# Protein content of cultured human epidermolysis bullosa simplex keratinocytes (1 to 245 of 4180)

Epidermolysis bullosa simplex is a blistering skin disease caused by mutations in keratin 5 or keratin 14, the keratins that form the main intermediate filament network of basal keratinocytes. These patient-derived keratinocytes were grown in medium with raised calcium and given only the DMSO vehicle for a day, then lysed whole. The mutant keratins tend to collapse into cytoplasmic aggregates instead of forming a normal filament network.

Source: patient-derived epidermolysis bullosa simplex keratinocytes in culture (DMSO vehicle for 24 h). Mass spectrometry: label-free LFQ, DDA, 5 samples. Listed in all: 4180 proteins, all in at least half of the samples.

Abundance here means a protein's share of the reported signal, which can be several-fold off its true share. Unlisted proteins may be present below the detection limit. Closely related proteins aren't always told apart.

Plectin (PLEC) [Q15149]: 1.7%; Actin, cytoplasmic 2 (ACTG1) [P63261]: 1.6%; Myosin-9 (MYH9) [P35579]: 1.5%; Keratin, type I cytoskeletal 14 (KRT14) [P02533]: 1.4%; Pyruvate kinase PKM (PKM) [P14618]: 0.98%; Glyceraldehyde-3-phosphate dehydrogenase (GAPDH) [P04406]: 0.98%; Neuroblast differentiation-associated protein AHNAK (AHNAK) [Q09666]: 0.97%; Heat shock protein HSP 90-beta (HSP90AB1) [P08238]: 0.96%; Elongation factor 1-alpha 1 (EEF1A1/EEF1A1P5) [P68104]: 0.96%.
Keratin, type II cytoskeletal 5 (KRT5) [P13647]: 0.87%; Tubulin beta-4B chain (TUBB4B) [P68371]: 0.85%; Vimentin (VIM) [P08670]: 0.84%; Filamin-A (FLNA) [P21333]: 0.82%; Alpha-actinin-4 (ACTN4) [O43707]: 0.81%; Filamin-B (FLNB) [O75369]: 0.77%; Heat shock cognate 71 kDa protein (HSPA8) [P11142]: 0.74%; Tubulin alpha-1B chain (TUBA1B) [P68363]: 0.73%; Annexin A2 (ANXA2/ANXA2P2) [P07355]: 0.64%.
Elongation factor 2 (EEF2) [P13639]: 0.59%; Alpha-enolase (ENO1) [P06733]: 0.58%; Fatty acid synthase (FASN) [P49327]: 0.56%; Heat shock protein HSP 90-alpha (HSP90AA1) [P07900]: 0.56%; Endoplasmic reticulum chaperone BiP (HSPA5) [P11021]: 0.55%; 14-3-3 protein gamma (YWHAG) [P61981]: 0.55%; Fructose-bisphosphate aldolase A (ALDOA) [P04075]: 0.53%; L-lactate dehydrogenase A chain (LDHA) [P00338]: 0.52%; Prelamin-A/C (LMNA) [P02545]: 0.5%.
60 kDa heat shock protein, mitochondrial (HSPD1) [P10809]: 0.49%; Clathrin heavy chain 1 (CLTC) [Q00610]: 0.43%; Annexin A1 (ANXA1) [P04083]: 0.43%; Keratin, type II cytoskeletal 6A (KRT6A) [P02538]: 0.41%; Moesin (MSN) [P26038]: 0.41%; Transitional endoplasmic reticulum ATPase (VCP) [P55072]: 0.4%; Keratin, type II cytoskeletal 7 (KRT7) [P08729]: 0.37%; Alpha-actinin-1 (ACTN1) [P12814]: 0.36%; Triosephosphate isomerase (TPI1) [P60174]: 0.35%.
Cytoplasmic dynein 1 heavy chain 1 (DYNC1H1) [Q14204]: 0.35%; Heterogeneous nuclear ribonucleoprotein A1 (HNRNPA1) [P09651]: 0.35%; 14-3-3 protein sigma (SFN) [P31947]: 0.35%; Histone H2B type 1-C/E/F/G/I (H2BC4/H2BC12/H2BC15/…) [P62807]: 0.34%; Peroxiredoxin-1 (PRDX1) [Q06830]: 0.33%; Fascin (FSCN1) [Q16658]: 0.32%; Keratin, type I cytoskeletal 17 (KRT17) [Q04695]: 0.32%; L-lactate dehydrogenase B chain (LDHB) [P07195]: 0.32%; 14-3-3 protein epsilon (YWHAE) [P62258]: 0.31%.
Eukaryotic initiation factor 4A-I (EIF4A1) [P60842]: 0.31%; Phosphoglycerate kinase 1 (PGK1) [P00558]: 0.31%; Heterogeneous nuclear ribonucleoproteins A2/B1 (HNRNPA2B1) [P22626]: 0.3%; Protein disulfide-isomerase A3 (PDIA3) [P30101]: 0.3%; Galectin-1 (LGALS1) [P09382]: 0.3%; Endoplasmin (HSP90B1) [P14625]: 0.3%; Serpin B5 (SERPINB5) [P36952]: 0.29%; 14-3-3 protein zeta/delta (YWHAZ) [P63104]: 0.29%; Ubiquitin-like modifier-activating enzyme 1 (UBA1) [P22314]: 0.29%.
Profilin-1 (PFN1) [P07737]: 0.29%; Glutathione S-transferase P (GSTP1) [P09211]: 0.29%; Desmoplakin (DSP) [P15924]: 0.28%; Talin-1 (TLN1) [Q9Y490]: 0.28%; Exportin-2 (CSE1L) [P55060]: 0.24%; T-complex protein 1 subunit theta (CCT8) [P50990]: 0.23%; Adenylyl cyclase-associated protein 1 (CAP1) [Q01518]: 0.23%; Heterogeneous nuclear ribonucleoprotein K (HNRNPK) [P61978]: 0.23%; Peptidyl-prolyl cis-trans isomerase A (PPIA) [P62937]: 0.22%.
Spectrin alpha chain, non-erythrocytic 1 (SPTAN1) [Q13813]: 0.22%; Eukaryotic translation initiation factor 5A-1 (EIF5A/EIF5AL1) [P63241]: 0.22%; Annexin A5 (ANXA5) [P08758]: 0.21%; Heat shock 70 kDa protein 1B (HSPA1B/HSPA1A) [P0DMV9]: 0.21%; Histone H2A type 1-C (H2AC6/H2AJ) [Q93077]: 0.21%; Nucleophosmin (NPM1) [P06748]: 0.21%; Transgelin-2 (TAGLN2) [P37802]: 0.2%; Chloride intracellular channel protein 1 (CLIC1) [O00299]: 0.2%; Glucose-6-phosphate isomerase (GPI) [P06744]: 0.2%.
ATP synthase F(1) complex subunit beta, mitochondrial (ATP5F1B) [P06576]: 0.2%; 14-3-3 protein beta/alpha (YWHAB) [P31946]: 0.2%; Tropomyosin alpha-4 chain (TPM4) [P67936]: 0.2%; GTP-binding nuclear protein Ran (RAN) [P62826]: 0.2%; Stress-induced-phosphoprotein 1 (STIP1) [P31948]: 0.19%; Heat shock protein beta-1 (HSPB1) [P04792]: 0.19%; Cofilin-1 (CFL1) [P23528]: 0.19%; Ras GTPase-activating-like protein IQGAP1 (IQGAP1) [P46940]: 0.19%; Nucleoside diphosphate kinase B (NME2) [P22392]: 0.19%.
Heterogeneous nuclear ribonucleoprotein M (HNRNPM) [P52272]: 0.19%; Elongation factor 1-gamma (EEF1G) [P26641]: 0.19%; Spectrin beta chain, non-erythrocytic 1 (SPTBN1) [Q01082]: 0.18%; Large ribosomal subunit protein uL4 (RPL4) [P36578]: 0.18%; Stress-70 protein, mitochondrial (HSPA9) [P38646]: 0.18%; Ubiquitin-ribosomal protein eS31 fusion protein (RPS27A) [P62979]: 0.18%; T-complex protein 1 subunit beta (CCT2) [P78371]: 0.18%; Large ribosomal subunit protein eL15 (RPL15) [P61313]: 0.18%; Heterogeneous nuclear ribonucleoprotein U (HNRNPU) [Q00839]: 0.18%.
Eukaryotic translation initiation factor 3 subunit A (EIF3A) [Q14152]: 0.17%; Adenosylhomocysteinase (AHCY) [P23526]: 0.17%; Protein AHNAK2 (AHNAK2) [Q8IVF2]: 0.17%; ATP synthase F(1) complex subunit alpha, mitochondrial (ATP5F1A) [P25705]: 0.17%; Phosphoglycerate mutase 1 (PGAM1) [P18669]: 0.17%; Small ribosomal subunit protein RACK1 (RACK1) [P63244]: 0.17%; T-complex protein 1 subunit delta (CCT4) [P50991]: 0.17%; X-ray repair cross-complementing protein 5 (XRCC5) [P13010]: 0.17%; Eukaryotic translation initiation factor 4 gamma 1 (EIF4G1) [Q04637]: 0.17%.
Protein disulfide-isomerase (P4HB) [P07237]: 0.17%; T-complex protein 1 subunit epsilon (CCT5) [P48643]: 0.17%; Small ribosomal subunit protein eS1 (RPS3A) [P61247]: 0.16%; Nucleolin (NCL) [P19338]: 0.16%; Calreticulin (CALR) [P27797]: 0.16%; T-complex protein 1 subunit gamma (CCT3) [P49368]: 0.16%; Polyadenylate-binding protein 1 (PABPC1) [P11940]: 0.16%; ATP-citrate synthase (ACLY) [P53396]: 0.16%; Large ribosomal subunit protein uL3 (RPL3) [P39023]: 0.16%.
T-complex protein 1 subunit alpha (TCP1) [P17987]: 0.15%; Transketolase (TKT) [P29401]: 0.15%; Thioredoxin (TXN) [P10599]: 0.15%; Ezrin (EZR) [P15311]: 0.15%; Small ribosomal subunit protein eS4, X isoform (RPS4X) [P62701]: 0.15%; Myosin light polypeptide 6 (MYL6) [P60660]: 0.15%; Elongation factor Tu, mitochondrial (TUFM) [P49411]: 0.14%; T-complex protein 1 subunit zeta (CCT6A) [P40227]: 0.14%; Elongation factor 1-delta (EEF1D) [P29692]: 0.14%.
Glycogen phosphorylase, brain form (PYGB) [P11216]: 0.14%; Tubulin beta chain (TUBB) [P07437]: 0.14%; Actin, alpha cardiac muscle 1 (ACTC1/ACTA1) [P68032]: 0.14%; Large ribosomal subunit protein uL18 (RPL5) [P46777]: 0.14%; ADP/ATP translocase 3 (SLC25A6) [P12236]: 0.14%; Retinaldehyde dehydrogenase 3 (ALDH1A3) [P47895]: 0.14%; Heterogeneous nuclear ribonucleoprotein D0 (HNRNPD) [Q14103]: 0.13%; Large ribosomal subunit protein uL30 (RPL7) [P18124]: 0.13%; T-complex protein 1 subunit eta (CCT7) [Q99832]: 0.13%.
Large ribosomal subunit protein eL6 (RPL6) [Q02878]: 0.13%; 26S proteasome non-ATPase regulatory subunit 2 (PSMD2) [Q13200]: 0.13%; Malate dehydrogenase, mitochondrial (MDH2) [P40926]: 0.13%; Acetyl-CoA acetyltransferase, cytosolic (ACAT2) [Q9BWD1]: 0.13%; WD repeat-containing protein 1 (WDR1) [O75083]: 0.13%; Bifunctional purine biosynthesis protein ATIC (ATIC) [P31939]: 0.13%; Rab GDP dissociation inhibitor beta (GDI2) [P50395]: 0.13%; Peptidyl-prolyl cis-trans isomerase FKBP4 (FKBP4) [Q02790]: 0.13%; Small ribosomal subunit protein uS3 (RPS3) [P23396]: 0.13%.
Non-POU domain-containing octamer-binding protein (NONO) [Q15233]: 0.13%; Small ribosomal subunit protein uS2 (RPSA) [P08865]: 0.13%; Heat shock 70 kDa protein 4 (HSPA4) [P34932]: 0.13%; Splicing factor, proline- and glutamine-rich (SFPQ) [P23246]: 0.13%; Gelsolin (GSN) [P06396]: 0.12%; Protein S100-A6 (S100A6) [P06703]: 0.12%; 14-3-3 protein theta (YWHAQ) [P27348]: 0.12%; Small ribosomal subunit protein eS12 (RPS12) [P25398]: 0.12%; Protein S100-A10 (S100A10) [P60903]: 0.12%.
Transcription intermediary factor 1-beta (TRIM28) [Q13263]: 0.12%; Large ribosomal subunit protein uL10 (RPLP0/RPLP0P6) [P05388]: 0.12%; Large ribosomal subunit protein eL32 (RPL32) [P62910]: 0.12%; Neutral alpha-glucosidase AB (GANAB) [Q14697]: 0.12%; Serpin H1 (SERPINH1) [P50454]: 0.12%; Small ribosomal subunit protein eS8 (RPS8) [P62241]: 0.12%; Annexin A3 (ANXA3) [P12429]: 0.12%; Coatomer subunit alpha (COPA) [P53621]: 0.12%; C-1-tetrahydrofolate synthase, cytoplasmic (MTHFD1) [P11586]: 0.12%.
Staphylococcal nuclease domain-containing protein 1 (SND1) [Q7KZF4]: 0.12%; Calmodulin-3 (CALM3/CALM2/CALM1) [P0DP25]: 0.11%; Importin subunit beta-1 (KPNB1) [Q14974]: 0.11%; Vinculin (VCL) [P18206]: 0.11%; Heterogeneous nuclear ribonucleoprotein A3 (HNRNPA3) [P51991]: 0.11%; Heterogeneous nuclear ribonucleoproteins C1/C2 (HNRNPC) [P07910]: 0.11%; Poly(rC)-binding protein 1 (PCBP1) [Q15365]: 0.11%; Trifunctional purine biosynthetic protein adenosine-3 (GART) [P22102]: 0.11%; Small ribosomal subunit protein uS5 (RPS2) [P15880]: 0.11%.
Eukaryotic translation initiation factor 3 subunit B (EIF3B) [P55884]: 0.11%; Bifunctional glutamate/proline--tRNA ligase (EPRS1) [P07814]: 0.11%; Plastin-3 (PLS3) [P13797]: 0.11%; Peroxiredoxin-6 (PRDX6) [P30041]: 0.11%; Keratin, type I cytoskeletal 18 (KRT18) [P05783]: 0.11%; Leucine-rich PPR motif-containing protein, mitochondrial (LRPPRC) [P42704]: 0.11%; ATP-dependent RNA helicase A (DHX9) [Q08211]: 0.11%; Small ribosomal subunit protein uS4 (RPS9) [P46781]: 0.11%; Proliferation-associated protein 2G4 (PA2G4) [Q9UQ80]: 0.11%.
High mobility group protein B1 (HMGB1/HMGB1P1) [P09429]: 0.11%; Laminin subunit gamma-2 (LAMC2) [Q13753]: 0.11%; Succinate dehydrogenase [ubiquinone] flavoprotein subunit, mitochondrial (SDHA) [P31040]: 0.11%; Importin-5 (IPO5) [O00410]: 0.11%; Small ribosomal subunit protein uS19 (RPS15) [P62841]: 0.1%; Heterogeneous nuclear ribonucleoprotein H (HNRNPH1) [P31943]: 0.1%; Interleukin enhancer-binding factor 3 (ILF3) [Q12906]: 0.1%; Cullin-associated NEDD8-dissociated protein 1 (CAND1) [Q86VP6]: 0.1%; Small ribosomal subunit protein eS26 (RPS26/RPS26P11) [P62854]: 0.1%.
Laminin subunit alpha-3 (LAMA3) [Q16787]: 0.1%; Peptidyl-prolyl cis-trans isomerase B (PPIB) [P23284]: 0.1%; X-ray repair cross-complementing protein 6 (XRCC6) [P12956]: 0.1%; Keratin, type II cytoskeletal 8 (KRT8) [P05787]: 0.1%; Heterogeneous nuclear ribonucleoprotein L (HNRNPL) [P14866]: 0.1%; Protein SET (SET/SETSIP) [Q01105]: 0.1%; Tubulin beta-6 chain (TUBB6) [Q9BUF5]: 0.1%; Protein NDRG1 (NDRG1) [Q92597]: 0.099%; Probable ATP-dependent RNA helicase DDX5 (DDX5) [P17844]: 0.099%.
DNA-dependent protein kinase catalytic subunit (PRKDC) [P78527]: 0.098%; Heat shock protein 105 kDa (HSPH1) [Q92598]: 0.098%; PDZ and LIM domain protein 1 (PDLIM1) [O00151]: 0.097%; Small ribosomal subunit protein eS6 (RPS6) [P62753]: 0.097%; Matrin-3 (MATR3) [P43243]: 0.097%; Large ribosomal subunit protein uL16 (RPL10/RPL10L) [P27635]: 0.097%; Lysine--tRNA ligase (KARS1) [Q15046]: 0.096%; Small ribosomal subunit protein eS7 (RPS7) [P62081]: 0.096%; Laminin subunit beta-3 (LAMB3) [Q13751]: 0.096%.
Serine/threonine-protein phosphatase 2A 65 kDa regulatory subunit A alpha isoform (PPP2R1A) [P30153]: 0.096%; LIM domain and actin-binding protein 1 (LIMA1) [Q9UHB6]: 0.094%; SERPINE1 mRNA-binding protein 1 (SERBP1) [Q8NC51]: 0.094%; Vigilin (HDLBP) [Q00341]: 0.094%; Myosin regulatory light chain 12A (MYL12A/MYL12B) [P19105]: 0.094%; Small ribosomal subunit protein eS19 (RPS19) [P39019]: 0.093%; Protein disulfide-isomerase A4 (PDIA4) [P13667]: 0.093%; Keratin, type I cytoskeletal 16 (KRT16) [P08779]: 0.093%; Proteasome subunit alpha type-1 (PSMA1) [P25786]: 0.092%.
Annexin A6 (ANXA6) [P08133]: 0.092%; ATP-dependent RNA helicase DDX3X (DDX3X/DDX3Y) [O00571]: 0.091%; Integrin beta-4 (ITGB4) [P16144]: 0.091%; Coatomer subunit beta (COPB1) [P53618]: 0.09%; Translationally-controlled tumor protein (TPT1) [P13693]: 0.09%; Unconventional myosin-Ib (MYO1B) [O43795]: 0.089%; Threonine--tRNA ligase 1, cytoplasmic (TARS1) [P26639]: 0.089%; Large ribosomal subunit protein uL1 (RPL10A) [P62906]: 0.088%; Rho GDP-dissociation inhibitor 1 (ARHGDIA) [P52565]: 0.088%.
Spliceosome RNA helicase DDX39B (DDX39B) [Q13838]: 0.087%; 10 kDa heat shock protein, mitochondrial (HSPE1) [P61604]: 0.086%; Interferon-induced GTP-binding protein Mx1 (MX1) [P20591]: 0.085%; Polypyrimidine tract-binding protein 1 (PTBP1) [P26599]: 0.085%; Parkinson disease protein 7 (PARK7) [Q99497]: 0.084%; Macrophage migration inhibitory factor (MIF) [P14174]: 0.084%; Serine/arginine-rich splicing factor 2 (SRSF2) [Q01130]: 0.084%; Multifunctional protein CAD (CAD) [P27708]: 0.084%; Large ribosomal subunit protein eL19 (RPL19) [P84098]: 0.083%.
Stalled ribosome sensor GCN1 (GCN1) [Q92616]: 0.083%; Metallothionein-2 (MT2A) [P02795]: 0.082%; Large ribosomal subunit protein eL18 (RPL18) [Q07020]: 0.082%; Large ribosomal subunit protein eL13 (RPL13) [P26373]: 0.082%; Protein S100-A11 (S100A11) [P31949]: 0.082%; Non-selective voltage-gated ion channel VDAC2 (VDAC2) [P45880]: 0.081%; Alanine--tRNA ligase, cytoplasmic (AARS1) [P49588]: 0.081%; Eukaryotic translation initiation factor 3 subunit C (EIF3C/EIF3CL) [Q99613]: 0.081%; Junction plakoglobin (JUP) [P14923]: 0.08%.
Large ribosomal subunit protein P2 (RPLP2) [P05387]: 0.08%; Amino acid transporter heavy chain SLC3A2 (SLC3A2) [P08195]: 0.08%; Isoleucine--tRNA ligase, cytoplasmic (IARS1) [P41252]: 0.079%; Heterogeneous nuclear ribonucleoprotein Q (SYNCRIP) [O60506]: 0.079%; 6-phosphogluconate dehydrogenase, decarboxylating (PGD) [P52209]: 0.079%; Myosin-10 (MYH10) [P35580]: 0.079%; Alcohol dehydrogenase class-3 (ADH5) [P11766]: 0.079%; Inosine-5'-monophosphate dehydrogenase 2 (IMPDH2) [P12268]: 0.078%; Large ribosomal subunit protein eL27 (RPL27) [P61353]: 0.078%.
Eukaryotic translation initiation factor 2 subunit 3 (EIF2S3/EIF2S3B) [P41091]: 0.078%; Glycogen phosphorylase, liver form (PYGL) [P06737]: 0.077%.

Keratins 14 and 5 rank near the top alongside plectin, which links keratin filaments to hemidesmosomes, and with the stress keratins 6A and 17 typical of cultured keratinocytes. Vimentin, often seen in cultured keratinocytes, is also abundant, as is keratin 7, a simple-epithelial keratin not usually made by epidermal keratinocytes. The five replicates are separate dishes of one patient-derived cell line, not cells from five individuals.